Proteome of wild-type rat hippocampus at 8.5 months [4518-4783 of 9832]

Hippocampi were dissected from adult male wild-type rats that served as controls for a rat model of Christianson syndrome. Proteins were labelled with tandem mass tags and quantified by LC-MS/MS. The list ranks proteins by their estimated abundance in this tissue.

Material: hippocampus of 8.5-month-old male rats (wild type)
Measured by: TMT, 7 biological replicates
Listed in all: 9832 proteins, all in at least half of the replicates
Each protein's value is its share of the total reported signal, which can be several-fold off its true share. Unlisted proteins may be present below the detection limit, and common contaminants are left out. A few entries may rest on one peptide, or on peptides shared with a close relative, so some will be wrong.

gene	abundance (ppm)
Rpl22l1	27
Bola1	27
Lsm12	27
Ntng1	27
Car7	27
Bbs7	27
Crlf3	27
Rab31	27
Tbc1d5	27
Wdr12	27
Hddc3	27
Cd48	27
Ldah	27
Commd6	27
Stag2	27
Smarcb1	27
Cdk11b	27
Alg11	27
Anapc4	27
C13h1orf21	27
Timm10b	26
Bcl11b	26
Bin2	26
Larp7	26
Trim36	26
Slc7a10	26
Bag1	26
Syvn1	26
Wasf2	26
Itih2	26
Bola3	26
Tatdn1	26
Rprd2	26
Rapgef6	26
Ctss	26
Xpnpep3	26
Washc3	26
Rbks	26
Brd4	26
Mrpl58	26
Sowaha	26
Pde11a	26
Coa3	26
R3hdm1	26
Tpcn2	26
Zfr2	26
Ncapg2	26
Hax1	26
Psmb8	26
Aldh16a1	26
Tmem151a	26
Gbp2	26
Aatk	26
Sorbs3	26
Prl5a1	26
Ube2h	26
Igsf21	26
Morc4	26
Fggy	26
Dnph1	26
Ptdss2	26
Mrpl22	26
Tiam2	26
Aar2	26
Traf6	26
Anpep	26
Csnk1g1	26
Fkbp9	26
Nos1ap	26
Trhde	26
Prpf4	26
Pcdhgb7	26
Mdk	26
G4	26
Ubac2	26
Pcp4l1	26
Ago3	26
Zc3h11a	26
Lamtor3	26
Mapt	26
Ahsa2	26
Uprt	26
Alg5	26
Srp19	26
Mrpl47	26
Mocs3	26
Mad1l1	26
Itga7	26
Stard10	26
Pex6	26
Chd3	26
Mtmr10	26
Tmem143	25
Ptar1	25
Tmem87a	25
Zmat2	25
Zbtb20	25
Fbll1	25
Cacng3	25
Fbxl4	25
Enpp5	25
Exosc10	25
Tra2a	25
Apc2	25
Parvb	25
Ivns1abp	25
Impdh1	25
Top3b	25
Serpina3n	25
Pithd1	25
B3glct	25
Hmg20a	25
Spata2L	25
Rabl2	25
Pcdh17	25
Lgmn	25
Sun1	25
Rbm12	25
Wnk3	25
Akap17a	25
Stn1	25
Lipe	25
Dcx	25
Nudt19	25
Gfra2	25
Cbln4	25
Flrt2	25
Pi4kb	25
Sgsm3	25
Prkcz	25
Pde4a	25
Sdhc	25
Evi2a	25
Arhgef26	25
Tnfrsf21	25
Dab1	25
Zfand1	25
Bloc1s1	25
Noct	25
Scaf11	25
Lmx1a	25
Gdap2	25
Mfsd4a	25
Irgm	25
Npl	25
Ppp1r10	25
Fbxl15	25
Ccdc28a	25
Lancl3	25
Crnkl1	25
Bcas2	24
Scoc	24
Dhrs1	24
Exosc1	24
Rabif	24
Chdh	24
Pdzd11	24
Rhbdf1	24
Fermt3	24
Tmem178a	24
Tspan9	24
Fip1l1	24
Nlgn1	24
Samd14	24
Pigk	24
Igsf1	24
Ppil4	24
Sar1b	24
Rprd1b	24
Gprasp2	24
Tubal3	24
Eif2s3	24
Tbc1d22a	24
Stxbp2	24
Tfcp2	24
Banf1	24
Mrpl48	24
Minpp1	24
Dut	24
Prcc	24
Pcdhga6	24
Snx19	24
Rabac1	24
Setdb1	24
Tmem201	24
Spesp1	24
Capn1	24
Otud5	24
Mrpl16	24
Acad11	24
Sst	24
Igh-1a	24
Phospho1	24
Unc79	24
Ptpn6	24
Ccdc115	24
Galk2	24
Elmod2	24
Cbarp	24
Copz1	24
Tle3	24
Ctcf	24
Sdhaf4	24
Aldh3b1	24
Creb1	24
Tmed4	24
Tk2	24
Uros	24
Commd3	24
Igsf11	24
Mrps16	24
Brpf1	24
Raver1	24
Tsc22d2	24
Wsb2	24
Rab27a	24
Drap1	24
Sanbr	24
Lztr1	24
Bace1	24
Tmod3	23
Gtf2f2	23
Rrs1	23
Rnase4	23
Maged2	23
Rbm45	23
Serac1	23
Qrich1	23
Rnps1	23
Castor2	23
Plekha1	23
Nup35	23
Erbb4	23
Mrpl28	23
Epb41l5	23
Cpsf2	23
Mpdu1	23
Gal3st3	23
Ube2g1	23
Ythdf2	23
Mettl27	23
Lrrfip1	23
Arf2	23
Npepl1	23
Lsm8	23
Ubap1	23
Stx17	23
Abcb6	23
Nfx1	23
Nubp2	23
Grb10	23
Adcy8	23
Mon1a	23
Gbp6	23
Irak1	23
Nyap1	23
Cfap100	23
Ggt1	23
Kcnq5	23
Afap1	23
Otud4	23
Wrnip1	23
Usp30	23
Nanp	23
Amigo1	23
Ears2	23